Title: ADH2 Note:Similar to ADH2 Alcohol dehydrogenase 2 (Yarrowia lipolytica (strain CLIB 122 / E 150)), Yarrowia lipolytica

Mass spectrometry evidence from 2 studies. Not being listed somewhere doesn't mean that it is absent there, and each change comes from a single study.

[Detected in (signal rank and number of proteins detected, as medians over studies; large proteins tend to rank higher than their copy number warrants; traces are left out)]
• cultured cells	no. 400 of 4300 (2 studies, 270 to 520)

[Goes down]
• 23 h vs 8 h — Yarrowia lipolytica W29 cells in a time-course culture — 3.6-fold (n=2)
• 29 h vs 8 h — Yarrowia lipolytica W29 cells in a time-course culture — 3.5-fold (n=2)
• 50 h vs 8 h — Yarrowia lipolytica W29 cells in a time-course culture — 2.9-fold (n=3)